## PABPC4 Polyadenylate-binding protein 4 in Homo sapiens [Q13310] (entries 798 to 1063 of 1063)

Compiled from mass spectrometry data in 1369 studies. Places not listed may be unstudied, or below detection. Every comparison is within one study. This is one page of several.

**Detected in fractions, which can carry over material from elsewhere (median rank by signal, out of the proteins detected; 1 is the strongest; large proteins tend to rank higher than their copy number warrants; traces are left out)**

- K562 cells, lysosomal insoluble fraction: #190 of 3600 (1 study)
- MM.1S cells, cell surface: #180 of 2900 (1 study)
- Huh7 cells, polysomes (Homo sapiens with Zika virus): #110 of 960 (1 study)
- Huh7 cells, polysomes (Homo sapiens with Dengue virus): #110 of 880 (1 study)
- HBEC34-KT cells, culture medium: #260 of 5000 (1 study)
- Huh7 cells, polysomes: #120 of 990 (1 study)
- Huh7 cells, polysomes (Homo sapiens with Poliovirus): #120 of 990 (1 study)
- engineered vascular tissue, soluble extract: #340 of 8100 (1 study)
- SK-MEL-147 cells, extracellular vesicles: #87 of 500 (1 study)
- NCI-H358 cells in decellularized lung scaffold, extracellular matrix extract (Homo sapiens with Rattus norvegicus): #210 of 3000 (1 study)
- fibroblasts, ribosomes: #79 of 400 (1 study)
- Expi293F cells, ribosomes: #81 of 410 (1 study)
- engineered vascular tissue, ECM-enriched extract (guanidine): #420 of 7800 (1 study)
- fibroblasts, nucleus (Homo sapiens with Murine respirovirus): #420 of 6600 (1 study)
- fibroblasts, nucleus: #430 of 6600 (1 study)
- NCI-H358 tumoroids, extracellular matrix extract: #270 of 2500 (1 study)
- fibroblasts, cytosol: #470 of 6100 (1 study)
- fibroblasts, cytosol (Homo sapiens with Murine respirovirus): #480 of 5900 (1 study)
- KU812 cells, RNA-binding proteome: #240 of 1400 (1 study)
- Huh7 cells, cytoplasm: #490 of 5700 (1 study)
- IMR-90 cells, soluble fraction: #560 of 7100 (1 study)
- K562 cells, lysosomes: #420 of 3700 (1 study)
- Jurkat cells, nucleus: #310 of 1900 (1 study)
- breast fibroblasts, extracellular vesicles: #310 of 1900 (1 study)
- H69AR cells, membranes: #220 of 830 (1 study)
- foreskin fibroblasts, cytoplasm: #590 of 5900 (1 study)
- MDS-L cells, nucleus: #400 of 2400 (1 study)
- HEK293F cells, cytosol: #450 of 2900 (1 study)
- NCCIT cells, membranes: #490 of 3400 (1 study)
- C-33 A cells, cytoplasm: #410 of 2300 (1 study)
- HEK293F cells, nucleus: #630 of 5100 (1 study)
- MDA-MB-231 cells, culture medium: #390 of 1900 (2 studies, 150 to 620)
- AMO-1 cells, cell surface: #520 of 3300 (3 studies, 410 to 710)
- KE-37 cells, centrosomes: #500 of 3000 (1 study)
- Expi293F cells, extracellular vesicles: #500 of 2900 (1 study)
- RPMI 8226 cells, cell surface: #500 of 2600 (2 studies, 230 to 770)
- U2OS cells, microtubule-enriched residue: #550 of 2800 (1 study)
- HCT116 cells, cytoplasm: #570 of 3000 (2 studies, 480 to 660)
- Huh7 cells, nucleus: #680 of 4200 (1 study)
- naive pluripotent stem cells, chromatin: #810 of 5600 (1 study)
- pancreatic cancer cell lines, culture medium: #700 of 4100 (1 study)
- H1299 cells, nuclear inclusions: #630 of 3300 (1 study)
- kidney organoids, cellular fraction: #710 of 4100 (1 study)
- MIA PaCa-2 cells, membranes: #540 of 2300 (1 study)
- HEK293 cells, Sarkosyl-soluble fraction: #660 of 3300 (1 study)
- HEK293 cells, mitochondria: #860 of 5600 (2 studies, 760 to 960)
- AC16 cells, extracellular vesicles: #520 of 2000 (1 study)
- HEK293 cells, nucleoplasm: #730 of 4000 (1 study)
- kidney organoids, extracellular matrix: #700 of 3500 (1 study)
- virions (Zaire ebolavirus with Homo sapiens): #680 of 3300 (1 study)
- HEK293T cells, FUS droplets: #580 of 2400 (1 study)
- lung cancer cell lines, culture medium: #770 of 4100 (1 study)
- retina, lysis buffer extract: #810 of 4400 (1 study)
- iPSC-derived cardiac fibroblast matrix, decellularized extracellular matrix: #930 of 5700 (1 study)
- ASC52telo cells, extracellular vesicles: #750 of 3700 (1 study)
- trophectoderm stem cells, nanovesicles: #560 of 2100 (1 study)
- bronchial epithelial cells, mucus: #780 of 4000 (1 study)
- colorectal cancer cell lines, culture medium: #800 of 4100 (1 study)
- PC-3 cells, membranes: #850 of 4600 (1 study)
- nasal epithelial cells, mucus: #790 of 4000 (1 study)
- HEK293 cells, chromatin: #850 of 4500 (1 study)
- foreskin fibroblasts, nucleus: #850 of 4500 (1 study)
- iPSC-derived cortical neurons, insoluble fraction: #740 of 3200 (1 study)
- HEK293F cells, microsomes: #770 of 3500 (1 study)
- HCT116 cells, nucleus: #710 of 2900 (2 studies, 380 to 1000)
- RPE1 cells, DNA-protein cross-links: #620 of 2200 (1 study)
- 16HBE14o- cells, microvesicles: #820 of 3800 (1 study)
- HEK293 cells, soluble fraction: #900 of 4300 (1 study)
- cancer-associated fibroblasts, culture medium: #880 of 4100 (1 study)
- L363 cells, cell surface: #770 of 3000 (1 study)
- HCT116 cells, membranes: #880 of 3800 (1 study)
- plasma cells, cell surface: #860 of 3500 (1 study)
- MCF7 cells, extracellular vesicles: #760 of 2600 (1 study)
- KG-1a cells, SMA-resistant membranes: #760 of 2700 (1 study)
- BEAS-2B cells, cytoplasm: #970 of 3800 (1 study)
- K562 cells, mitochondria: #900 of 3100 (1 study)
- pancreatic cancer cell lines, cell surface: #970 of 3600 (1 study)
- metastatic melanoma tissue, extracellular vesicles: #1300 of 6000 (1 study)
- glioblastoma cells, mitochondria-associated membranes: #1500 of 7500 (1 study)
- LS1034 cells, culture medium: #1300 of 5700 (1 study)
- 16HBE14o- cells, microvesicles (Homo sapiens with Mycobacteroides abscessus): #1200 of 4500 (1 study)
- HEK293T cells, extracellular vesicles: #1200 of 4200 (1 study)
- vascular smooth muscle cells, extracellular vesicles: #1100 of 3900 (1 study)
- MDA-MB-231 cells, nucleus: #1300 of 4600 (1 study)
- MDA-MB-231 cells, cytosol: #1200 of 4200 (1 study)
- brain white matter, myelin: #1300 of 4600 (1 study)
- A549 cells, early endosomes (Homo sapiens with Influenza A virus): #1900 of 7400 (1 study)

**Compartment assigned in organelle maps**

- nucleus (UniProt gives cytoplasm): NCI-H1568 cells, NCI-H1975 cells, NCI-H2009 cells, MRC-5 cells, U2OS cells, THP-1 cells
- high-density nucleosol, including ribosome: HCC827 cells, MCF7 cells, NCI-H322 cells, U251 cells

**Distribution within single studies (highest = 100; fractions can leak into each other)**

- HCC1187 cells 100, HCC1954 cells 70, HCC1937 cells 65, HCC1569 cells 63, down to MCF7 cells 43
- hepatocytes 100, liver sinusoidal endothelial cells 72, hepatic stellate cells 51, Kupffer cells 27
- RS4;11 cells cell surface 100, SEM cells cell surface 99, BV-173 cells cell surface 93, SUP-B15 cells cell surface 87, down to KOPN-8 cells cell surface 36
- THP-1 cells 100, HEL92.1.7 cells 61, UT-7 cells 60, SET-2 cells 55, down to ML-2 cells 10
- A375 cells 100, SK-MEL-1 cells 79, G-361 cells 78, SK-MEL-3 cells 71, down to SH-4 cells 36
- PEER cells 100, MOLT-17 cells 100, KARPAS-45 cells 98, BE-13 cells 96, down to 380 cells 39
- COR-L24 cells 100, TT cells 49, KYSE-270 cells 48, SU.86.86 cells 44
- Hs 766T cells 100, MIA PaCa-2 cells 48, PL45 cells 29, AsPC-1 cells 18
- 2102Ep cells 100, foreskin fibroblasts 68, embryonic stem cells 44
- HFE cells 100, MKN cells 77, NUGC cells 50
- fractions of trophectoderm stem cells: nanovesicles 100, whole 90, extracellular vesicles 45
- HuH-6 cells 100, HuH-1 cells 81, SNU-387 cells 63, SNU-182 cells 62, down to PLC/PRF/5 cells 32
- K562 cells 100, BLM cells 78, SK-MEL-2 cells 78, LPS141 cells 73, down to MCF7 cells 30
- HPAC cells 100, PANC-1 cells 79, SW1990 cells 72, MIA PaCa-2 cells 64, down to AsPC-1 cells 40
- HEK293 cells 100, K562 cells 84, RKO cells 59, U2OS cells 51, down to MCF7 cells 19
- Huh-6 cells 100, HuH-1 cells 81, SNU-387 cells 62, SNU-182 cells 62, down to PLC/PRF/5 cells 31
- CaOV3 cells 100, OVSAHO cells 75, IGROV1 cells 53, NIH:OVCAR-3 cells 51, down to KURAMOCHI cells 37
- bone marrow reticulocytes 100
- fractions of neural stem cells: cytosol 100, whole 79, nucleus 35
- K562 cells 100, MOLM-16 cells 91, NOMO-1 cells 49
- fractions of HEK293T cells: microsomes 100, REEP5-positive ER membrane vesicles 27, whole 25
- fractions of HEK293T cells: microsomes 100, SEC61b-positive ER membrane vesicles 44, whole 34
- fractions of MDA-MB-231 cells: blebbisomes 100, small extracellular vesicles 81, motile vesicles 61, large extracellular vesicles 34

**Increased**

- adrenal gland tissue from children; adrenocortical tumour vs normal adrenal tissue: 1.6x (n=32)
- ascending colon biopsies from pediatric patients; ulcerative colitis affected area vs control: 1.8x (n=30)
- primary B cells isolated from human peripheral blood and cultured; EBV infection (2 days) vs uninfected: 2.3x (n=3)
- primary B cells isolated from human peripheral blood and cultured; EBV infection (4 days) vs uninfected: 2.5x (n=3)
- primary B cells isolated from human peripheral blood and cultured; EBV infection (7 days) vs uninfected: 2.3x (n=3)
- primary B cells isolated from human peripheral blood and cultured; EBV infection (14 days) vs uninfected: 2.4x (n=3)
- primary B cells isolated from human peripheral blood and cultured; EBV infection (28 days) vs uninfected: 2.4x (n=3)
- extracellular vesicles released by primary human brain microvascular endothelial cells grown in culture; 50 µM morphine (24 h) vs untreated: 1.6x (n=3)
- surgically resected breast tissue from patients with triple-negative breast cancer; triple-negative breast tumor vs matched adjacent non-tumor tissue: 1.6x (n=9)
- primary chronic lymphocytic leukemia B cells from peripheral blood of patients, cultured ex vivo; 24 h after BCR stimulation vs before stimulation: 2x (n=6)
- primary chronic lymphocytic leukemia B cells from peripheral blood of patients, cultured ex vivo; 48 h after BCR stimulation vs before stimulation: 3.1x (n=6)
- primary chronic lymphocytic leukemia B cells from peripheral blood of patients, cultured ex vivo; 96 h after BCR stimulation vs before stimulation: 4.3x (n=6)
- human cultured cells; influenza A virus infection vs mock: 1.6x (n=3)
- nuclear fraction of primary human foreskin fibroblasts; HSV-1 RF (3 h) vs mock: 1.7x (n=3)
- laser-microdissected inner epidermis (excluding stratum corneum) of human skin biopsies; lesional vs non-lesional skin of psoriasis patients: 1.5x (n=8)
- laser-microdissected inner epidermis (excluding stratum corneum) of human skin biopsies; lesional psoriasis skin vs healthy control skin: 1.7x (n=8)
- small extracellular vesicles from the supernatant of human iPSC-derived astrocytes; JC polyomavirus infection (day 14) vs mock infection: 1.6x (n=4)
- small extracellular vesicles from the supernatant of human iPSC-derived astrocytes; JC polyomavirus infection (day 21) vs mock infection: 1.8x (n=4)
- small extracellular vesicles from the supernatant of human iPSC-derived astrocytes; JC polyomavirus infection (day 28) vs mock infection: 1.9x (n=4)
- human Ff-I01 iPSCs differentiated into hepatocyte-like cells in 2D culture; day 21 of differentiation vs day 0 iPSCs: 1.4x (n=3)
- immortalized human KM155C25 skeletal muscle satellite cells; differentiation day 4 (96 h) vs proliferating myoblasts (day -1): 1.4x (n=3)
- liver tissue from patients with hepatocellular carcinoma; hepatocellular carcinoma tumor vs adjacent non-tumor tissue: 1.6x (n=124)
- fresh-frozen tumour tissue from patients with liver or bile duct cancers; hepatocellular carcinoma vs intrahepatic cholangiocarcinoma on normal liver: 2.3x (n=6)
- lung tissue biopsies from adult patients; idiopathic pulmonary fibrosis vs control: 1.5x (n=11)
- lung tissue of non-small cell lung cancer patients; lung tumor vs normal tumor-adjacent tissue: 1.6x (n=25)
- monocyte-derived myeloid cells from healthy human blood donors vs monocytes from healthy human blood donors; M1 macrophages vs monocytes: 3.8x (n=3)
- monocyte-derived myeloid cells from healthy human blood donors vs monocytes from healthy human blood donors; M2 macrophages vs monocytes: 5.2x (n=3)
- IL-2 expanded human MAIT cells isolated from blood and cultured; stimulation (anti-CD3/CD28, IL-12, IL-18, 18 h) vs IL-2 only: 1.9x (n=4)
- soluble nuclear fraction of human MB135 myoblasts with inducible PABPN1 Ala16; doxycycline-induced expanded PABPN1 (Ala16) vs vehicle: 2.1x (n=3)
- primary human myotubes differentiated in culture from skeletal muscle myoblasts in serum-free medium; day 10 vs day 1 of differentiation, without IGF1: 1.5x (n=4)
- laser-microdissected cells from formalin-fixed prostate tissue of a patient with signet ring cell carcinoma; signet ring carcinoma cells vs non-cancerous epithelial cells: 3.1x (n=3)
- human induced pluripotent stem cell-derived retinal pigment epithelium monolayers; 12 h after enzymatic dissociation vs undissociated monolayer: 1.5x (n=3)
- human induced pluripotent stem cell-derived retinal pigment epithelium monolayers; 48 h after enzymatic dissociation vs undissociated monolayer: 1.4x (n=3)
- full-thickness skin biopsies from leg wounds of healthy older adults; 7 days after wounding vs 1 day after wounding: 1.3x (n=14)
- in vitro stimulated primary human T cells; chronic vs acute stimulation at day 8: 1.5x (n=3)
- human WERI-RB1 retinoblastoma cells; etoposide-resistant WERI-ETOR vs parental WERI-RB1: 1.5x (n=5)

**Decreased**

- human 22Rv1 prostate cancer cells vs human RWPE-1 benign prostate epithelial cells; 22Rv1 prostate cancer cells vs benign RWPE-1 cells, both in MEM: 1.5x (n=3)
- human A1847 ovarian cancer cells; dBET6-resistant vs parental: 1.9x (n=4)
- human A1847 ovarian cancer cells; thalidomide-degrader-resistant vs parental: 1.7x (n=4)
- chronically stimulated human primary CD8+ T cells expanded in culture; TWS119 (7 µmol/L) vs DMSO: 2x (n=3)
- human cerebral organoids derived from stem cells; day 120 vs day 0 of differentiation: 1.4x (n=4)
- 10-week cortical organoids differentiated from human induced pluripotent stem cells vs human induced pluripotent stem cells (UCLiOO017-A-1 line); cortical organoids (IDMA medium) vs undifferentiated iPSCs: 1.9x (n=3)
- 10-week cortical organoids differentiated from human induced pluripotent stem cells vs human induced pluripotent stem cells (UCLiOO017-A-1 line); cortical organoids (BrainPhys medium) vs undifferentiated iPSCs: 2.8x (n=3)
- human neocortex-derived neuroepithelial stem cell cultures; 30 days of differentiation vs undifferentiated stem cells: 1.9x (n=3)
- human neocortex-derived neuroepithelial stem cell cultures; 60 days of differentiation vs undifferentiated stem cells: 2.4x (n=3)
- human neocortex-derived neuroepithelial stem cell cultures; 90 days of differentiation vs undifferentiated stem cells: 2.8x (n=3)
- human neocortex-derived neuroepithelial stem cell cultures; 120 days of differentiation vs undifferentiated stem cells: 2.5x (n=2)
- embryoid bodies differentiated from human hi12 iPSCs vs human hi12 induced pluripotent stem cells; embryoid bodies vs iPSCs: 1.4x (n=3)
- embryoid bodies differentiated from human H9 embryonic stem cells vs human H9 embryonic stem cells; embryoid body differentiation vs undifferentiated stem cells: 1.3x (n=3)
- embryoid bodies differentiated from human HS980 embryonic stem cells vs human HS980 embryonic stem cells; embryoid body differentiation vs undifferentiated stem cells: 1.4x (n=3)
- microdissected parenchymal regions of pancreas from pancreatic ductal adenocarcinoma patients; neoplastic parenchyma vs histologically healthy acinar parenchyma: 3.8x (n=9)
- human induced pluripotent stem cells undergoing hepatogenic differentiation; day 20 of HC3X differentiation vs day 0 undifferentiated: 2.1x (n=4)
- human HL-60 clone 15 cells; sodium butyrate plus IL-5 (5 days) vs undifferentiated: 1.5x (n=4)
- polysomes isolated from human Huh7 cells; poliovirus (3 h) vs mock: 2.3x (n=3)
- polysomes isolated from human Huh7 cells; poliovirus (4 h) vs mock: 1.8x (n=3)
- secretome (conditioned medium) of human Huh-7 cells; 5 uM alpha-amanitin (24 h) vs DMSO control: 1.4x (n=2)
- human hiPSC-derived Ngn2-induced neurons vs human hiPSCs; Ngn2-induced neurons (18 days) vs hiPSCs: 2.5x (n=2)
- H9 human embryonic stem cells differentiating into induced neurons by NGN2 induction; day 4 vs day 0 of neuronal differentiation: 1.5x (n=2)
- H9 human embryonic stem cells differentiating into induced neurons by NGN2 induction; day 6 vs day 0 of neuronal differentiation: 1.5x (n=2)
- human iPSC-derived NGN2-induced glial-free excitatory neurons (igNeurons) differentiated from iPSCs; 9 days of differentiation vs undifferentiated iPSCs: 3.7x (n=3)
- human iPSC-derived NGN2-induced glial-free excitatory neurons (igNeurons) differentiated from iPSCs; day 40 neurons vs undifferentiated iPSCs: 3.5x (n=3)
- human induced pluripotent stem cells 201B7 vs human dermal fibroblasts HDF1388 in culture; iPSC 201B7 vs parental dermal fibroblasts: 26x (n=3)
- human KOLF2.1J iPSCs differentiated into neurons in culture; day 3 of neuronal differentiation vs undifferentiated iPSCs: 1.5x (n=5)
- human KOLF2.1J iPSCs differentiated into neurons in culture; day 7 of neuronal differentiation vs undifferentiated iPSCs: 1.9x (n=5)
- human KOLF2.1J iPSCs differentiated into neurons in culture; day 10 of neuronal differentiation vs undifferentiated iPSCs: 1.8x (n=5)
- human KOLF2.1J iPSCs differentiated into neurons in culture; day 28 of neuronal differentiation vs undifferentiated iPSCs: 1.8x (n=5)
- human NGN3-inducible iPSC-derived neurons (NGN3m line) differentiated in culture; day 5 vs day 0 of doxycycline-induced NGN3 differentiation: 1.6x (n=3)
- human NGN3-inducible iPSC-derived neurons (NGN3m line) differentiated in culture; day 5 vs day 3 of doxycycline-induced NGN3 differentiation: 1.5x (n=3)
- human Ff-I01 iPSCs differentiated into hepatocyte-like cells in 2D culture; day 7 of differentiation vs day 0 iPSCs: 1.5x (n=3)
- RNA-crosslinked protein interphase (OOPS) from human KU812 cells; RUNX1 depletion vs control: 1.4x (n=3)
- human LNCaP prostate cancer cells vs human RWPE-1 benign prostate epithelial cells; LNCaP prostate cancer cells vs benign RWPE-1 cells, both in MEM: 1.7x (n=3)
- human LUHMES cells differentiated towards neurons in culture; day 15 of differentiation vs day 0, wild type: 2x (n=3)
- MM134 human lobular carcinoma cell xenograft tumours grown intraductally in mouse mammary glands; ovariectomy with vehicle vs intact mice with vehicle: 1.7x (n=5)
- human MCF7 breast cancer cells; STARD7 shRNA knockdown vs control shRNA: 1.6x (n=3)
- human MDA-MB-231 breast cancer cells; NEDD4 siRNA knockdown vs control siRNA: 1.9x (n=3)
- human MDA-MB-231 breast cancer cells; palbociclib (7 days) vs DMSO, in serum-containing medium: 1.6x (n=2)
- human MM.1S multiple myeloma cells; E14 (1 µM, 18 h) vs DMSO: 1.5x (n=4)
- extracellular vesicles secreted by human MOLM-14 acute myeloid leukemia cells; 100 nM crenolanib vs DMSO control: 1.4x (n=3)
- extracellular vesicles secreted by human MOLM-14 acute myeloid leukemia cells; 10 nM crenolanib plus 50 nM HPI-1 vs DMSO control: 1.3x (n=3)
- in vitro polarized macrophages derived from blood monocytes of healthy donors; M1 polarization (LPS + IFN-gamma) vs M2 polarization (IL-4 + IL-13): 1.9x (n=3)
- hSYN1::dTomato-positive cells FACS-sorted from telencephalic organoids grown from human H9 dual reporter stem cells; day 120 vs day 40 in hSYN1::dTomato+ neurons: 1.3x (n=3)
- human high-grade serous ovarian cancer cells; MEK inhibitor (72 h) vs DMSO: 1.6x (n=3)
- formalin-fixed paraffin-embedded pancreas tissue from people; acinar cell carcinoma vs normal: 3.5x (n=9)
- formalin-fixed paraffin-embedded pancreas tissue from people; pancreatoblastoma vs normal: 3.8x (n=9)
- formalin-fixed paraffin-embedded pancreas tissue from people; pancreatic ductal adenocarcinoma vs normal: 7.4x (n=9)
- human PaTu-8902 pancreatic cancer cells; 500 nM brequinar (7 days) vs DMSO: 1.3x (n=3)
- human PaTu-8902 pancreatic cancer cells; 5 uM brequinar (7 days) vs DMSO: 1.4x (n=3)
- human PaTu-8988T pancreatic cancer cells; 5 uM brequinar (24 h) vs DMSO: 1.5x (n=3)
- human PC3 prostate cancer cells vs human RWPE-1 benign prostate epithelial cells; PC3 prostate cancer cells vs benign RWPE-1 cells, both in MEM: 1.8x (n=3)
- human ReNcell neural stem cells differentiated into neurons; day 3 vs day 0 of neuronal induction, 2D culture: 1.8x (n=2)
- human ReNcell neural stem cells differentiated into neurons; day 8 vs day 0 of neuronal induction, 2D culture: 2.4x (n=2)
- human ReNcell neural stem cells differentiated into neurons; day 18 vs day 0 of neuronal induction, 2D culture: 2.4x (n=2)
- human ReNcell neural stem cells differentiated into neurons; day 3 vs day 0 of neuronal induction, 3D culture: 1.4x (n=2); this study has 2 more such comparisons
- human SH-SY5Y neuroblastoma cells; differentiated vs undifferentiated, wild type: 1.6x (n=3)
- patient-derived SU-DIPGXIII diffuse midline glioma cells; FB23-2 (8 µM, 24 h) vs DMSO: 1.6x (n=3)
- urothelial bladder cancer tissue from patients; stage T2-T3 grade 3 vs stage Ta grade 1 tumours: 2.1x (n=6)
- human WI-38 fibroblast cells; aging vs control: 1.6x

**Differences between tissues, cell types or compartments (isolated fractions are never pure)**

- Homo sapiens; embryonal carcinoma cells vs foreskin fibroblasts: 1.6x higher (n=3)
- archival FFPE triple-negative breast cancer tissue, laser-microdissected cellular neighborhoods; immune-enriched vs tumor-enriched cellular neighborhood: 1.6x lower (n=4)
- Homo sapiens CD4+ T cells; nucleus vs cytosol, resting cells: 2.4x lower (n=3)
- Homo sapiens CD4+ T cells; membrane/organelle fraction vs cytosol, resting cells: 1.9x lower (n=3)
- Homo sapiens cultured cells; nucleus vs cytoplasm in mock-infected cells: 2.1x higher (n=4)
- conditioned medium of human DiFi colorectal cancer cells; exomeres vs extracellular vesicle pellet, 2D culture: quantified only in Exomere 2D (n=3)
- conditioned medium of human DiFi colorectal cancer cells; exomeres vs extracellular vesicle pellet, 3D culture: quantified only in Exomere 3D (n=3)
- conditioned medium of human DiFi colorectal cancer cells; supermeres vs extracellular vesicle pellet, 3D culture: quantified only in Supermere 3D (n=3)
- laser-capture microdissected formalin-fixed lung tissue from humans; fibroblastic foci vs IPF alveoli: 2.4x higher (n=12)
- Homo sapiens; fibroblasts vs iPSCs: 1.7x lower (n=3)
- Homo sapiens; foreskin fibroblasts vs H9 embryonic stem cells: 1.3x lower (n=3)
- Homo sapiens; foreskin fibroblasts vs HS980 embryonic stem cells: 1.3x lower (n=3)
- Homo sapiens HEK293F cells; nuclear fraction vs cytoplasmic fraction: 2.9x lower (n=4)
- human HEK293T cells expressing cleavable epitope-tagged REEP5; microsomes vs cell lysate: 3.8x higher (n=3)
- human HEK293T cells expressing cleavable epitope-tagged SEC61b; microsomes vs cell lysate: 2.8x higher (n=3)
- Homo sapiens; HT-29 cells vs iPSCs: 1.3x lower (n=3)
- Homo sapiens iPSC-derived cortical neurons; neurites vs somata, wild-type ZNF804A: 1.7x lower (n=5)
- Homo sapiens; KURAMOCHI vs OVSAHO cells: 2.1x lower (n=6)
- Homo sapiens; KURAMOCHI vs CAOV3 cells: 2.8x lower (n=6)
- Homo sapiens; low-density vs normal-density neutrophils, both from G-CSF-treated donors: 3x higher (n=6)
- Homo sapiens; MCF-7 vs HEK293 cells: 3.7x lower (n=3)
- human neural stem cells; nucleus vs whole cell input: 2.3x lower (n=4)
- human neural stem cells; nucleus vs cytosol: 2.8x lower (n=4)
- Homo sapiens; ductal organoids vs exocrine tissue: 3x lower (n=2)
- Homo sapiens; islets vs exocrine tissue, non-pregnant: 3.4x lower (n=6)
- Homo sapiens; PC3 vs 22RV1 cells, both vehicle controls in full medium: 2.6x higher (n=2)
- Homo sapiens; RKO cells vs iPSCs: 1.5x lower (n=3)
- human SW480 colorectal cancer cells; small extracellular vesicles vs cell lysate: quantified only in SW480 lysate (n=3)
- human SW620 colorectal cancer cells; small membrane-bound remnants vs cell lysate: 2.2x lower (n=3)
- Homo sapiens; fibroblast-like synoviocytes vs mesenchymal stromal cells: 1.5x lower (n=5)
- Homo sapiens trophectoderm stem cells; extracellular vesicles vs whole cell lysate: 1.9x lower (n=6)

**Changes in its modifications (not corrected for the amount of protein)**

- K240 acetylation (Q13310): human HAP1 cells; HDAC3 knockout with catalytically inactive HDAC3 vs wild type: 1.4x lower (n=3)
- S206 phosphorylation (Q13310): human pancreatic ductal adenocarcinoma cells; copanlisib (24 h) vs vehicle control (24 h): 2.3x higher (n=3)
- S206 phosphorylation (Q13310): human pancreatic ductal adenocarcinoma cells; copanlisib plus subasumstat (24 h) vs vehicle control (24 h): 2.4x higher (n=3)
- S315 phosphorylation (Q13310): human BL-2 Burkitt lymphoma cells; 30 min anti-IgM stimulation vs unstimulated, both with DMSO solvent: 1.3x higher (n=2)
- S315 phosphorylation (Q13310): human MM.1S multiple myeloma cells; 18 nM carfilzomib (24 h) vs DMSO: 7.5x higher (n=3)
- S315 phosphorylation (Q13310): human PANC-1 pancreatic carcinoma cells; vvDD-IL2 vaccinia virus infection vs mock: 1.4x lower (n=4)
- S315 phosphorylation (Q13310): human RPE-1 retinal pigment epithelial cells; kinase-dead DYRK1A(K188R)-SFB vs wild-type DYRK1A-SFB overexpression: 1.4x lower (n=4)
- S319 phosphorylation (Q13310): human pancreatic ductal adenocarcinoma cells; copanlisib (24 h) vs vehicle control (24 h): 2.1x higher (n=3)
- S319 phosphorylation (Q13310): human pancreatic ductal adenocarcinoma cells; copanlisib plus subasumstat (24 h) vs vehicle control (24 h): 2.4x higher (n=3)
- S322 phosphorylation (Q13310): human pancreatic ductal adenocarcinoma cells; copanlisib (24 h) vs vehicle control (24 h): 2.4x higher (n=3)
- S322 phosphorylation (Q13310): human pancreatic ductal adenocarcinoma cells; copanlisib plus subasumstat (24 h) vs vehicle control (24 h): 2.4x higher (n=3)
- S39 phosphorylation (Q13310): human ML-1 cells; 10% serum (10 min) vs untreated: 37x higher (n=4)
- S51 phosphorylation (Q13310): human MM.1S multiple myeloma cells; 18 nM carfilzomib (24 h) vs DMSO: 8.1x higher (n=3)
- S644 phosphorylation (Q13310): human PANC-1 pancreatic carcinoma cells; vvDD-IL2 vaccinia virus infection vs mock: 1.7x higher (n=4)
- S644 phosphorylation (Q13310): human RPE1 epithelial cells; DYRK1B-SFB overexpression (doxycycline, 36 h) vs DYRK1B control line: 1.9x lower (n=2)
- S96 phosphorylation (Q13310): human pancreatic ductal adenocarcinoma cells; copanlisib (24 h) vs vehicle control (24 h): 3.3x higher (n=3)
- S96 phosphorylation (Q13310): human pancreatic ductal adenocarcinoma cells; copanlisib plus subasumstat (24 h) vs vehicle control (24 h): 3.2x higher (n=3)
- T304 phosphorylation (Q13310): human pancreatic ductal adenocarcinoma cells; copanlisib (24 h) vs vehicle control (24 h): 2.4x higher (n=3)
- T304 phosphorylation (Q13310): human pancreatic ductal adenocarcinoma cells; copanlisib plus subasumstat (24 h) vs vehicle control (24 h): 2.6x higher (n=3)
- Y297 phosphorylation (Q13310): human BL-2 Burkitt lymphoma cells; 30 min anti-IgM stimulation vs unstimulated, both with DMSO solvent: 1.9x higher (n=2)
- Y297 phosphorylation (Q13310): human K562 chronic myeloid leukemia cells and their imatinib-resistant derivative ImR; imatinib-resistant ImR vs parental K562, both drug-free: 2.6x higher (n=4)
- Y297 phosphotyrosine (Q13310): human TMD8 lymphoma cells expressing BTK; BTK L528W vs wild-type BTK, both DMSO-treated: 2x lower (n=2)
- Y297 phosphotyrosine (Q13310): human TMD8 lymphoma cells expressing BTK; pirtobrutinib vs DMSO in wild-type BTK cells: 1.6x lower (n=2)
- Y297 phosphotyrosine (Q13310): human TMD8 lymphoma cells expressing BTK; pirtobrutinib vs DMSO in BTK L528W cells: 4.1x lower (n=3)
- Y382 phosphotyrosine (Q13310): human TMD8 lymphoma cells expressing BTK; BTK L528W vs wild-type BTK, both DMSO-treated: 2.2x lower (n=2)
- Y382 phosphotyrosine (Q13310): human TMD8 lymphoma cells expressing BTK; pirtobrutinib vs DMSO in wild-type BTK cells: 1.8x lower (n=2)